# Uncharacterized protein (PF3D7_1308400) in Plasmodium falciparum

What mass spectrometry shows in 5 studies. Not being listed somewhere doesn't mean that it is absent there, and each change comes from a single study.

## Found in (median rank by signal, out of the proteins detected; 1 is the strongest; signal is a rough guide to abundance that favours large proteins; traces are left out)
asexual blood stage (Plasmodium falciparum with Homo sapiens)	rank 2000 of 5900 (1 study)
gametocytes	rank 1900 of 4300 (1 study)
cultured cells	rank 1800 of 3800 (2 studies, 1700 to 1900)
cultured cells (Plasmodium falciparum with Homo sapiens)	rank 1700 of 2500 (1 study)

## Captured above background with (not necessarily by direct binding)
streptavidin pull-downs from schizont-stage Plasmodium falciparum NF54 parasites cultured in human erythrocytes | PfSAMS-GFP-BirA pull-down vs wild-type NF54 control pull-down | quantified only in PfSAMS BioID (n=3)